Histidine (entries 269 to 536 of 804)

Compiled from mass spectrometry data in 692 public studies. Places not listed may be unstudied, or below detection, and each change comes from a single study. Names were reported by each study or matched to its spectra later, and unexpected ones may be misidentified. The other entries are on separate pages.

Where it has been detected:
  stool (Homo sapiens)  1 study
  neutrophils (Homo sapiens)  1 study
  thyroid (Homo sapiens)  1 study
  fallopian tube epithelial cells (Homo sapiens)  1 study
  ovarian cancer cells (Homo sapiens)  1 study
  BIN-67 cells (Homo sapiens)  1 study
  UOK262 cells (Homo sapiens)  1 study
  A549 cells (Homo sapiens with Rickettsia parkeri)  1 study
  amniotic fluid (Homo sapiens)  1 study
  cerebellum (Homo sapiens)  1 study
  inferior temporal gyrus (Homo sapiens)  1 study
  ICC21 cells (Homo sapiens)  1 study
  prostate tumor xenograft (Homo sapiens with Mus musculus)  1 study
  peripheral blood mononuclear cells (Homo sapiens)  1 study
  tumor-associated myeloid cells (Homo sapiens)  1 study
  KURAMOCHI cells (Homo sapiens)  1 study
  cortical organoids (Homo sapiens)  1 study
  CD8 CAR-T cells (Homo sapiens)  1 study
  metastatic tumor (Homo sapiens)  1 study
  tear fluid (Homo sapiens)  1 study
  glioblastoma cells (Homo sapiens)  1 study
  JHOC-5 cells (Homo sapiens)  1 study
  skin-derived cells (Homo sapiens)  1 study
  BT-474 cells (Homo sapiens)  1 study
  CAL-120 cells (Homo sapiens)  1 study
  HCC1806 cells (Homo sapiens)  1 study
  Hs 578T cells (Homo sapiens)  1 study
  SUM159PT cells (Homo sapiens)  1 study
  pulmonary artery smooth muscle cells (Homo sapiens)  1 study
  MDA-MB-453 cells (Homo sapiens)  1 study
  lymphoblastoid cells (Homo sapiens)  1 study
  iPSC-derived cardiomyocytes (Homo sapiens)  1 study
  lung tumor (Homo sapiens)  1 study
  T cells (Homo sapiens)  1 study
  MIA PaCa-2 cells (Homo sapiens)  1 study
  HEK293 cells (Homo sapiens)  1 study
  iPSC-derived microglia (Homo sapiens)  1 study
  A375-VR cells (Homo sapiens)  1 study
  red blood cells (Homo sapiens with Babesia divergens)  1 study
  MCF10A cells (Homo sapiens)  1 study
  IMR-90 cells (Homo sapiens)  1 study
  A-498 cells (Homo sapiens)  1 study
  UMRC-2 cells (Homo sapiens)  1 study
  UMRC-6 cells (Homo sapiens)  1 study
  clear cell renal cell carcinoma (Homo sapiens)  1 study
  kidney (Homo sapiens)  1 study
  right atrium (Homo sapiens)  1 study
  143B cells (Homo sapiens)  1 study
  143B cells (Homo sapiens with Saccharomyces cerevisiae)  1 study
  SEM cells from CNS (Homo sapiens)  1 study
  glioma stem cells (Homo sapiens)  1 study
  plant tissue (Indigofera bungeana)  1 study
  pyloric caeca (Kyphosus cinerascens)  1 study
  foregut and midgut (Kyphosus hawaiiensis)  1 study
  pyloric caeca (Kyphosus hawaiiensis)  1 study
  pyloric caeca (Kyphosus sandwicensis)  1 study
  foregut and midgut (Kyphosus vaigiensis)  1 study
  pyloric caeca (Kyphosus vaigiensis)  1 study
  cultured cells (Lacticaseibacillus casei)  1 study
  lettuce (Lactuca sativa)  1 study
  edible part (Lactuca sativa)  1 study
  liver (Macaca fascicularis)  1 study
  hepatic portal vein serum (Macaca fascicularis)  1 study
  plant tissue (Manihot esculenta)  1 study
  several tissues (Marchantia polymorpha)  1 study
  silage (Medicago sativa)  1 study
  pupa (Megachile rotundata)  1 study
  gut (Mesocricetus auratus)  1 study
  liver (Mesocricetus auratus)  1 study
  spleen (Mesocricetus auratus)  1 study
  brain (Mesocricetus auratus)  1 study
  juvenile (Metacarcinus magister)  1 study
  blood plasma (Mirounga angustirostris)  1 study
  gut (Mus musculus)  1 study
  mesenteric lymph node (Mus musculus)  1 study
  footpad (Mus musculus with Leishmania major)  1 study
  whole body (Mus musculus)  1 study
  eye organoids (Mus musculus)  1 study
  ileal contents (Mus musculus)  1 study
  duodenum content (Mus musculus)  1 study
  small intestinal content (Mus musculus)  1 study
  esophagus (Mus musculus)  1 study
  adrenal gland (Mus musculus)  1 study
  urinary bladder (Mus musculus)  1 study
  ovary (Mus musculus)  1 study
  cervix (Mus musculus)  1 study
  uterus (Mus musculus)  1 study
  vagina (Mus musculus)  1 study
  whole animal (Mus musculus)  1 study
  epididymal white adipose tissue (Mus musculus)  1 study
  pre-B cells (Mus musculus)  1 study
  hindbrain (Mus musculus)  1 study
  AGY571 cells (Mus musculus)  1 study
  induced pluripotent stem cells (Mus musculus)  1 study
  embryonic stem cells (Mus musculus)  1 study
  feces (Mus musculus with Bacteroides acidifaciens)  1 study
  feces (Mus musculus with Clostridia)  1 study
  feces (Mus musculus with Escherichia coli)  1 study
  NIH-3T3 cells (Mus musculus)  1 study
  glioblastoma neurospheres (Mus musculus)  1 study
  RAW264.7 cells (Mus musculus)  1 study
  RAW264.7 cells (Mus musculus with murine norovirus 1)  1 study
  nucleus accumbens (Mus musculus)  1 study
  cecal contents (Mus musculus with Clostridioides difficile)  1 study
  blood serum (Mus musculus with Pseudomonas aeruginosa)  1 study
  blood (Mus musculus)  1 study
  C2C12 myoblasts (Mus musculus)  1 study
  kidney cortex (Mus musculus)  1 study
  anterior cortex (Mus musculus)  1 study
  soft tissue sarcoma (Mus musculus)  1 study
  intestinal organoids (Mus musculus)  1 study
  cecal contents (Mus musculus with Bacteroides thetaiotaomicron with Clostridium sporogenes with Escherichia coli)  1 study
  cecal contents (Mus musculus with Bacteroides thetaiotaomicron with Clostridium sporogenes with Escherichia coli with Clostridioides difficile)  1 study
  cecal contents (Mus musculus with Bacteroides thetaiotaomicron)  1 study
  cecal contents (Mus musculus with Anaerostipes sp.)  1 study
  cecal contents (Mus musculus with Citrobacter portucalensis)  1 study
  feces (Mus musculus with Bacteroides thetaiotaomicron with Collinsella aerofaciens with Eubacterium rectale with Parabacteroides distasonis with Edwardsiella tarda)  1 study
  feces (Mus musculus with Bacteroides thetaiotaomicron with Collinsella aerofaciens with Eubacterium rectale with Parabacteroides distasonis with Edwardsiella tarda with Clostridium sporogenes)  1 study
  feces (Mus musculus with Bacteroides thetaiotaomicron)  1 study
  feces (Mus musculus with Anaerostipes sp.)  1 study
  feces (Mus musculus with Citrobacter portucalensis)  1 study
  blood serum (Mus musculus with Anaerostipes sp.)  1 study
  blood serum (Mus musculus with Citrobacter portucalensis)  1 study
  urine (Mus musculus with Bacteroides thetaiotaomicron)  1 study
  urine (Mus musculus with Clostridium sporogenes)  1 study
  urine (Mus musculus with Anaerostipes sp.)  1 study
  urine (Mus musculus with Citrobacter portucalensis)  1 study
  cecal contents (Mus musculus with Bacteroides thetaiotaomicron with Collinsella aerofaciens with Eubacterium rectale with Parabacteroides distasonis with Edwardsiella tarda with Clostridium sporogenes)  1 study
  blood serum (Mus musculus with Bacteroides thetaiotaomicron)  1 study
  blood serum (Mus musculus with Clostridium sporogenes)  1 study
  blood plasma (Mus musculus with Plasmodium chabaudi)  1 study
  podocytes (Mus musculus)  1 study
  medulla (Mus musculus)  1 study
  midbrain (Mus musculus)  1 study
  olfactory bulb (Mus musculus)  1 study
  pons (Mus musculus)  1 study
  thalamus (Mus musculus)  1 study
  basal ganglia (Mus musculus)  1 study
  peritoneal macrophages (Mus musculus)  1 study
  stress erythroid progenitors (Mus musculus)  1 study
  duodenum (Mus musculus)  1 study
  skeletal muscle (tibialis anterior) (Mus musculus)  1 study
  skeletal muscle (upper arm) (Mus musculus)  1 study
  4T1 cells (Mus musculus)  1 study
  cecum (Mus musculus with Escherichia coli)  1 study
  hematopoietic stem and progenitor cells (Mus musculus)  1 study
  cecum (Mus musculus with microbial community)  1 study
  intestinal epithelial cells (Mus musculus)  1 study
  Fh1fl/fl cells (Mus musculus)  1 study
  Fh1-/- cells (Mus musculus)  1 study
  kidney epithelial cells (Mus musculus)  1 study
  subcutaneous adipose tissue (Mus musculus)  1 study
  mesenchymal stem cells (Mus musculus)  1 study
  spleen B cells (Mus musculus)  1 study
  hypothalamus neurons (Mus musculus)  1 study
  tumor-associated myeloid cells (Mus musculus)  1 study
  blood CD8+ T cells (Mus musculus)  1 study
  spleen and lymph node CD8+ T cells (Mus musculus)  1 study
  cecal contents (Mus musculus with Eggerthella lenta)  1 study
  large intestine contents (Mus musculus)  1 study
  large intestine contents (Mus musculus with Eggerthella lenta)  1 study
  small intestine contents (Mus musculus with Eggerthella lenta)  1 study
  choroid plexus (Mus musculus)  1 study
  peripheral blood mononuclear cells (Mus musculus)  1 study
  spleen macrophages (Mus musculus)  1 study
  liver macrophages (Mus musculus)  1 study
  dorsal root ganglion (Mus musculus)  1 study
  cultured kidney cells (Mus musculus)  1 study
  fetal brain (Mus musculus)  1 study
  fetal heart (Mus musculus)  1 study
  fetal liver (Mus musculus)  1 study
  HY19636 cells (Mus musculus)  1 study
  MEL cells (Mus musculus)  1 study
  erythroid progenitor cells (Mus musculus)  1 study
  embryonic liver (Mus musculus)  1 study
  embryonic cerebrospinal fluid (Mus musculus)  1 study
  colon mucosa (Mus musculus)  1 study
  CAR-T cells (Mus musculus)  1 study
  CD8 CAR-T cells (Mus musculus)  1 study
  bladder (Mus musculus)  1 study
  pancreas (Mus musculus)  1 study
  tongue (Mus musculus)  1 study
  cortex (Mus musculus)  1 study
  microglia (Mus musculus)  1 study
  proximal small intestine contents (Mus musculus)  1 study
  mid small intestine contents (Mus musculus)  1 study
  distal small intestine contents (Mus musculus)  1 study
  white adipose tissue (Mus musculus)  1 study
  amygdala (Mus musculus)  1 study
  feces (Mus musculus with Limosilactobacillus reuteri)  1 study
  bronchoalveolar lavage fluid (Mus musculus)  1 study
  bone marrow-derived macrophages (Mus musculus with Escherichia coli)  1 study
  Pfa1 cells (Mus musculus)  1 study
  extensor digitorum longus muscle (Mus musculus)  1 study
  lung tumor-derived cell lines (Mus musculus)  1 study
  MPNST cell lines (Mus musculus)  1 study
  3T3-L1 cells (Mus musculus)  1 study
  HY15549 cells (Mus musculus)  1 study
  natural killer cells (Mus musculus)  1 study
  astrocytes (Mus musculus)  1 study
  portal vein plasma (Mus musculus)  1 study
  small cell lung cancer cells (Mus musculus)  1 study
  T cells (Mus musculus)  1 study
  splenic Tfh cells (Mus musculus)  1 study
  small intestine lumen (Mus sp.)  1 study
  edible part (Musa acuminata)  1 study
  multiple tissues (Musa balbisiana)  1 study
  cultured cells (Mycobacterium tuberculosis)  1 study
  cultured cells (Navicula pelliculosa)  1 study
  cultured cells (Navicula perminuta)  1 study
  cultured cells (Nitzschia lecointei)  1 study
  edible part (Ocimum basilicum)  1 study
  head (Oncorhynchus mykiss)  1 study
  blood serum (Oncorhynchus mykiss)  1 study
  plant tissue (Ormosia hosiei)  1 study
  skeletal muscle (Oryctolagus cuniculus)  1 study
  caryopsis (Oryza sativa)  1 study
  grain (Oryza sativa)  1 study
  mixed tissues (Oryza sativa)  1 study
  flag leaf (Oryza sativa)  1 study
  rumen fluid (Ovis aries)  1 study
  blood (Papio)  1 study
  plant tissue (Passiflora edulis)  1 study
  plant tissue (Persicaria chinensis)  1 study
  fruit (Phoenix dactylifera)  1 study
  whole plant tissues (Physcomitrium patens)  1 study
  plant tissue (Pinellia ternata)  1 study
  pine nuts (Pinus sp.)  1 study
  leaf (Piper)  1 study
  plant extract (Piper fimbriulatum)  1 study
  plant tissue (Pithecellobium dulce)  1 study
  red blood cells (Plasmodium falciparum with Homo sapiens)  1 study
  cultured cells (Plasmodium falciparum)  1 study
  infected red blood cells (Plasmodium falciparum)  1 study
  leaf (Populus tremula x Populus tremuloides)  1 study
  cultured cells (Porphyromonas gingivalis)  1 study
  plant tissue (Portulaca oleracea)  1 study
  cultured cells (Prochlorococcus marinus)  1 study
  cultured cells (Pseudomonas aeruginosa)  1 study
  several tissues (Pterocarpus macrocarpus)  1 study
  root (Raphanus sativus)  1 study
  placenta (Rattus norvegicus)  1 study
  kidney cortex (Rattus norvegicus)  1 study
  kidney outer medulla (Rattus norvegicus)  1 study
  urine (Rattus norvegicus)  1 study
  amniotic fluid (Rattus norvegicus)  1 study
  retina (Rattus norvegicus)  1 study
  renal medulla (Rattus norvegicus)  1 study
  esophageal epithelium (Rattus norvegicus)  1 study
  gastrocnemius muscle (Rattus norvegicus)  1 study
  kidney (Rattus norvegicus)  1 study
  brown adipose tissue (Rattus norvegicus)  1 study
  white adipose tissue (Rattus norvegicus)  1 study
  cortex (Rattus norvegicus)  1 study
  hypothalamus (Rattus norvegicus)  1 study
  skeletal muscle (vastus lateralis) (Rattus norvegicus)  1 study
  adrenal gland (Rattus norvegicus)  1 study
  colon (Rattus norvegicus)  1 study
  spleen (Rattus norvegicus)  1 study
  ovary (Rattus norvegicus)  1 study
  small intestine (Rattus norvegicus)  1 study
  vena cava (Rattus norvegicus)  1 study
  cerebrospinal fluid (Rattus norvegicus)  1 study
  cerebral cortex (Rattus norvegicus)  1 study
  mesenchymal stem cells (Rattus norvegicus)  1 study
  yeast (Saccharomyces cerevisiae)  1 study
  mixed tissues (Sagittaria trifolia)  1 study
  cultured cells (Salmonella enterica)  1 study